Title: hemG (Coproporphyrinogen III oxidase) in Staphylococcus aureus

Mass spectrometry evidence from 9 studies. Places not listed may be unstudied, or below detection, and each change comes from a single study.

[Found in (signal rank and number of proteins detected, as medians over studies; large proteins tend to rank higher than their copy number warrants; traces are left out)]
cultured cells [no. 660 of 1400 (7 studies, 210 to 790)]

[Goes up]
growth in milk vs growth on bovine serum — Staphylococcus aureus JE2 (MRSA) cultures grown on agar — 7.8x (n=5)

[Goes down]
500 µM 2,2-dipyridyl (6 h) vs untreated — Staphylococcus aureus USA300 LAC wild-type cells grown in TSB — quantified only in untreated (n=3)
cefazolin (16 µg/mL) vs untreated — Staphylococcus aureus USA300 JE2 cultures in BHI broth — 1.9x (n=3)
growth on bovine serum vs growth on BHI — Staphylococcus aureus JE2 (MRSA) cultures grown on agar — 4.7x (n=5)

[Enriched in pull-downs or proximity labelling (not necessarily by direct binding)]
probe Cl-PM-P1 10 µM vs DMSO — probe-labelled Staphylococcus aureus USA300 cells, avidin pull-down — 2x (n=4)